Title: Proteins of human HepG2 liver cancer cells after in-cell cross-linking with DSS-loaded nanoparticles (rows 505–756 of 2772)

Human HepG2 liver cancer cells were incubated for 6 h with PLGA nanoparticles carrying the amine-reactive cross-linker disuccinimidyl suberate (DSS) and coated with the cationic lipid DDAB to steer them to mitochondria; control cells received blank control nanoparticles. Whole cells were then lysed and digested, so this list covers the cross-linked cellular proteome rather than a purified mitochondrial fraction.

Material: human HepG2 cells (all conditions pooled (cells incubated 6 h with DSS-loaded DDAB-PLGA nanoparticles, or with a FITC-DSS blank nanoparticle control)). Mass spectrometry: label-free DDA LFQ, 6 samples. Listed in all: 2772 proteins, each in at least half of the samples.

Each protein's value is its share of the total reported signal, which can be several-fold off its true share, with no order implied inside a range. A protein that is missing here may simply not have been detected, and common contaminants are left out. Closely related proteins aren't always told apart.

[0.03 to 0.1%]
ACO2 – Aconitate hydratase, mitochondrial
AKR1B1 – Aldo-keto reductase family 1 member B1
ARF1/ARF3 – ADP-ribosylation factor 1
ASS1 – Argininosuccinate synthase
ATIC – Bifunctional purine biosynthesis protein ATIC
ATP5MF – ATP synthase F(0) complex subunit f, mitochondrial
ATP5PD – ATP synthase peripheral stalk subunit d, mitochondrial
BCAP31 – B-cell receptor-associated protein 31
COMT – Catechol O-methyltransferase
COX4I1 – Cytochrome c oxidase subunit 4 isoform 1, mitochondrial
COX5A – Cytochrome c oxidase subunit 5A, mitochondrial
CYB5B – Cytochrome b5 type B
CYC1 – Cytochrome c1, heme protein, mitochondrial
DBN1 – Drebrin
DDX39A – ATP-dependent RNA helicase DDX39A
DDX46 – Probable ATP-dependent RNA helicase DDX46
DLD – Dihydrolipoyl dehydrogenase, mitochondrial
DSTN – Destrin
EIF2S1 – Eukaryotic translation initiation factor 2 subunit 1
EPHX1 – Epoxide hydrolase 1
FKBP10 – Peptidyl-prolyl cis-trans isomerase FKBP10
GNL3 – Guanine nucleotide-binding protein-like 3
HNRNPDL – Heterogeneous nuclear ribonucleoprotein D-like
HNRNPUL1 – Heterogeneous nuclear ribonucleoprotein U-like protein 1
IARS2 – Isoleucine--tRNA ligase, mitochondrial
LAMP2 – Lysosome-associated membrane glycoprotein 2
LMO7 – LIM domain only protein 7
NUDT21 – Cleavage and polyadenylation specificity factor subunit 5
NUP205 – Nuclear pore complex protein Nup205
PC – Pyruvate carboxylase, mitochondrial
PFKP – ATP-dependent 6-phosphofructokinase, platelet type
PRDX5 – Peroxiredoxin-5, mitochondrial
PSMC6 – 26S proteasome regulatory subunit 10B
PSMD1 – 26S proteasome non-ATPase regulatory subunit 1
PTGES3 – Prostaglandin E synthase 3
QARS1 – Glutamine--tRNA ligase
RANBP2 – E3 SUMO-protein ligase RanBP2
RAP1B/RAP1BL – Ras-related protein Rap-1b
RPL38 – Large ribosomal subunit protein eL38
RPS24 – Small ribosomal subunit protein eS24
RPS26/RPS26P11 – Small ribosomal subunit protein eS26
RTRAF – RNA transcription, translation and transport factor protein
SARNP – SAP domain-containing ribonucleoprotein
SCARB2 – Lysosome membrane protein 2
SLC16A3 – Monocarboxylate transporter 4
SLC25A11 – Mitochondrial 2-oxoglutarate/malate carrier protein
SLC25A13 – Electrogenic aspartate/glutamate antiporter SLC25A13, mitochondrial
SRRT – Serrate RNA effector molecule homolog
SSB – Lupus La protein
TCOF1 – Treacle protein
UGGT1 – UDP-glucose:glycoprotein glucosyltransferase 1
UQCRFS1/UQCRFS1P1 – Cytochrome b-c1 complex subunit Rieske, mitochondrial
VAT1 – Synaptic vesicle membrane protein VAT-1 homolog
VDAC3 – Non-selective voltage-gated ion channel VDAC3

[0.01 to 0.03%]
ACIN1 – Apoptotic chromatin condensation inducer in the nucleus
AHCY – Adenosylhomocysteinase
AIMP2 – Aminoacyl tRNA synthase complex-interacting multifunctional protein 2
ALDH7A1 – Alpha-aminoadipic semialdehyde dehydrogenase
ANP32B – Acidic leucine-rich nuclear phosphoprotein 32 family member B
ANXA6 – Annexin A6
AP2M1 – AP-2 complex subunit mu
AP3B1 – AP-3 complex subunit beta-1
APMAP – Adipocyte plasma membrane-associated protein
ARPC2 – Actin-related protein 2/3 complex subunit 2
ASNS – Asparagine synthetase [glutamine-hydrolyzing]
ATP2B1 – Plasma membrane calcium-transporting ATPase 1
B2M – Beta-2-microglobulin
BAG2 – BAG family molecular chaperone regulator 2
BUB3 – Mitotic checkpoint protein BUB3
BZW1 – eIF5-mimic protein 2
CACYBP – Calcyclin-binding protein
CALD1 – Caldesmon
CAP1 – Adenylyl cyclase-associated protein 1
CAPRIN1 – Caprin-1
CAPZA2 – F-actin-capping protein subunit alpha-2
CAPZB – F-actin-capping protein subunit beta
CASP7 – Caspase-7
CAV1 – Caveolin-1
CBR1 – Carbonyl reductase [NADPH] 1
CCAR2 – Cell cycle and apoptosis regulator protein 2
CD63 – CD63 antigen
CLIC1 – Chloride intracellular channel protein 1
CLTA – Clathrin light chain A
CNPY2 – Protein canopy homolog 2
COPB2 – Coatomer subunit beta'
COX5B – Cytochrome c oxidase subunit 5B, mitochondrial
COX6B1 – Cytochrome c oxidase subunit 6B1
CPT1A – Carnitine O-palmitoyltransferase 1, liver isoform
CSPG4 – Chondroitin sulfate proteoglycan 4
CSRP1 – Cysteine and glycine-rich protein 1
CTPS1 – CTP synthase 1
DLAT – Dihydrolipoyllysine-residue acetyltransferase component of pyruvate dehydrogenase complex, mitochondrial
DLST – Dihydrolipoyllysine-residue succinyltransferase component of 2-oxoglutarate dehydrogenase complex, mitochondrial
DPYSL2 – Dihydropyrimidinase-related protein 2
DUT – Deoxyuridine 5'-triphosphate nucleotidohydrolase, mitochondrial
ECI1 – Enoyl-CoA delta isomerase 1, mitochondrial
EIF2S2 – Eukaryotic translation initiation factor 2 subunit 2
EIF3C/EIF3CL – Eukaryotic translation initiation factor 3 subunit C
EIF3E – Eukaryotic translation initiation factor 3 subunit E
EIF3F – Eukaryotic translation initiation factor 3 subunit F
EIF3I – Eukaryotic translation initiation factor 3 subunit I
EIF3L – Eukaryotic translation initiation factor 3 subunit L
EMD – Emerin
ERLIN1 – Erlin-1
ESYT2 – Extended synaptotagmin-2
EZR – Ezrin
FAF2 – FAS-associated factor 2
FEN1 – Flap endonuclease 1
FERMT2 – Fermitin family homolog 2
FHL2 – Four and a half LIM domains protein 2
FKBP4 – Peptidyl-prolyl cis-trans isomerase FKBP4
FLOT2 – Flotillin-2
FTSJ3 – pre-rRNA 2'-O-ribose RNA methyltransferase FTSJ3
FUBP3 – Far upstream element-binding protein 3
GGT2P/GGT3P – Inactive glutathione hydrolase 2
GNG12 – Guanine nucleotide-binding protein G(I)/G(S)/G(O) subunit gamma-12
GSTM3 – Glutathione S-transferase Mu 3
GSTP1 – Glutathione S-transferase P
GTF2I – General transcription factor II-I
H1-10 – Histone H1.10
HDLBP – Vigilin
HEATR1 – HEAT repeat-containing protein 1
HERC5 – E3 ISG15--protein ligase HERC5
HINT1 – Adenosine 5'-monophosphoramidase HINT1
HMGN2/HMGN3 – Non-histone chromosomal protein HMG-17
HP1BP3 – Heterochromatin protein 1-binding protein 3
HSPH1 – Heat shock protein 105 kDa
IDH1 – Isocitrate dehydrogenase [NADP] cytoplasmic
IDH3A – Isocitrate dehydrogenase [NAD] subunit alpha, mitochondrial
IFIT1 – Antiviral innate immune response effector IFIT1
IFIT2 – Interferon-induced protein with tetratricopeptide repeats 2
IFIT3 – Interferon-induced protein with tetratricopeptide repeats 3
ITGA1 – Integrin alpha-1
KYNU – Kynureninase
LETM1 – Mitochondrial proton/calcium exchanger protein
LGALS3BP – Galectin-3-binding protein
LMAN2 – Vesicular integral-membrane protein VIP36
LUC7L2 – Putative RNA-binding protein Luc7-like 2
MAGOHB – Protein mago nashi homolog 2
MAT2A – S-adenosylmethionine synthase isoform type-2
MCAM – Cell surface glycoprotein MUC18
MDH1 – Malate dehydrogenase, cytoplasmic
MGST1 – Microsomal glutathione S-transferase 1
MKI67 – Proliferation marker protein Ki-67
MTA2 – Metastasis-associated protein MTA2
MTCH2 – Mitochondrial carrier homolog 2
MTDH – Protein LYRIC
MYDGF – Myeloid-derived growth factor
MYH10 – Myosin-10
NAP1L1 – Nucleosome assembly protein 1-like 1
NARS1 – Asparagine--tRNA ligase, cytoplasmic
NCBP1 – Nuclear cap-binding protein subunit 1
NDUFA4 – Cytochrome c oxidase subunit NDUFA4
NDUFS1 – NADH-ubiquinone oxidoreductase 75 kDa subunit, mitochondrial
NUDC – Nuclear migration protein nudC
NUP93 – Nuclear pore complex protein Nup93
NUP98 – Nuclear pore complex protein Nup98-Nup96
P3H1 – Prolyl 3-hydroxylase 1
PABPN1/BCL2L2 – Polyadenylate-binding protein 2
PARK7 – Parkinson disease protein 7
PCK2 – Phosphoenolpyruvate carboxykinase [GTP], mitochondrial
PCYOX1 – Prenylcysteine oxidase 1
PDHA1 – Pyruvate dehydrogenase E1 component subunit alpha, somatic form, mitochondrial
PDHB – Pyruvate dehydrogenase E1 component subunit beta, mitochondrial
PES1 – Pescadillo homolog
PGRMC2 – Membrane-associated progesterone receptor component 2
PLIN3 – Perilipin-3
PLOD2 – Procollagen-lysine,2-oxoglutarate 5-dioxygenase 2
PNN – Pinin
PNP – Purine nucleoside phosphorylase
PODXL – Podocalyxin
PPA1 – Inorganic pyrophosphatase
PRMT1 – Protein arginine N-methyltransferase 1
PRPS2 – Ribose-phosphate pyrophosphokinase 2
PSAT1 – Phosphoserine aminotransferase
PSIP1 – PC4 and SFRS1-interacting protein
PSMA3 – Proteasome subunit alpha type-3
PSMA4 – Proteasome subunit alpha type-4
PSMB1 – Proteasome subunit beta type-1
PSMB2 – Proteasome subunit beta type-2
PSMB4 – Proteasome subunit beta type-4
PSMB5 – Proteasome subunit beta type-5
PSMB6 – Proteasome subunit beta type-6
PSMC1 – 26S proteasome regulatory subunit 4
PSMC2 – 26S proteasome regulatory subunit 7
PSMC5 – 26S proteasome regulatory subunit 8
PSMD11 – 26S proteasome non-ATPase regulatory subunit 11
PSMD12 – 26S proteasome non-ATPase regulatory subunit 12
PSMD3 – 26S proteasome non-ATPase regulatory subunit 3
PSMD7 – 26S proteasome non-ATPase regulatory subunit 7
PSME1 – Proteasome activator complex subunit 1
PSME3 – Proteasome activator complex subunit 3
PTGES2 – Prostaglandin E synthase 2
PUF60 – Poly(U)-binding-splicing factor PUF60
PYCR1 – Pyrroline-5-carboxylate reductase 1, mitochondrial
RAB6A/RAB6B – Ras-related protein Rab-6A
RAC1/RAC3/RAC2 – Ras-related C3 botulinum toxin substrate 1
RANBP1 – Ran-specific GTPase-activating protein
RANGAP1 – Ran GTPase-activating protein 1
RPL29 – Large ribosomal subunit protein eL29
RPL37A – Large ribosomal subunit protein eL43
RPS15 – Small ribosomal subunit protein uS19
RPS21 – Small ribosomal subunit protein eS21
RPS27 – Small ribosomal subunit protein eS27
RPS28 – Small ribosomal subunit protein eS28
RTN3 – Reticulon-3
S100A6 – Protein S100-A6
S100P – Protein S100-P
SAR1A – Small COPII coat GTPase SAR1A
SEC22B – Vesicle-trafficking protein SEC22b
SEC23A – Protein transport protein Sec23A
SEC61A1/SEC61A2 – Protein transport protein Sec61 subunit alpha isoform 1
SEC61B – Protein transport protein Sec61 subunit beta
SEC63 – Translocation protein SEC63 homolog
SEPTIN2 – Septin-2
SEPTIN7 – Septin-7
SF3A3 – Splicing factor 3A subunit 3
SFN – 14-3-3 protein sigma
SLC1A5 – Neutral amino acid transporter B(0)
SLC25A1 – Tricarboxylate transport protein, mitochondrial
SLC25A10 – Mitochondrial dicarboxylate carrier
SMARCA4 – SWI/SNF-related matrix-associated actin-dependent regulator of chromatin subfamily A member 4
SMARCC1 – SWI/SNF complex subunit SMARCC1
SNRPA – U1 small nuclear ribonucleoprotein A
SNRPA1 – U2 small nuclear ribonucleoprotein A'
SNRPG/SNRPGP15 – Small nuclear ribonucleoprotein G
SNU13 – NHP2-like protein 1
SPCS2 – Signal peptidase complex subunit 2
SRP14 – Signal recognition particle 14 kDa protein
SRSF2 – Serine/arginine-rich splicing factor 2
SRSF9 – Serine/arginine-rich splicing factor 9
SSR1 – Translocon-associated protein subunit alpha
ST13/ST13P5/ST13P4 – Hsc70-interacting protein
STOML2 – Stomatin-like protein 2, mitochondrial
SUMF2 – Inactive C-alpha-formylglycine-generating enzyme 2
TARDBP – TAR DNA-binding protein 43
TECR – Very-long-chain enoyl-CoA reductase
TMED10 – Transmembrane emp24 domain-containing protein 10
TMED9 – Transmembrane emp24 domain-containing protein 9
TMEM43 – Transmembrane protein 43
TMX1 – Thioredoxin-related transmembrane protein 1
TOMM22 – Mitochondrial import receptor subunit TOM22 homolog
TOMM40 – Mitochondrial import receptor subunit TOM40 homolog
TOMM70 – Mitochondrial import receptor subunit TOM70
TOR1AIP1 – Torsin-1A-interacting protein 1
TPD52L2 – Tumor protein D54
TUBB8 – Tubulin beta-8 chain
U2AF2 – Splicing factor U2AF 65 kDa subunit
WARS1 – Tryptophan--tRNA ligase, cytoplasmic
XRN2 – 5'-3' exoribonuclease 2
YBX1 – Y-box-binding protein 1
YWHAG – 14-3-3 protein gamma